Macaca mulatta PFKM – ATP-dependent 6-phosphofructokinase

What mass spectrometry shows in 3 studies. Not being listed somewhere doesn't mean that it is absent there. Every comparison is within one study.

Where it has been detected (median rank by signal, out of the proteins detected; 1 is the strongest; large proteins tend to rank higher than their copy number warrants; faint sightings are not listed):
• primary visual cortex — #180 of 1200 (1 study)
• entorhinal cortex — #190 of 1300 (1 study)
• dorsolateral prefrontal cortex — #200 of 1100 (1 study)
• seminal plasma — #330 of 1600 (1 study)
• ovary — #1200 of 4400 (1 study)
• uterus — #1400 of 4800 (1 study)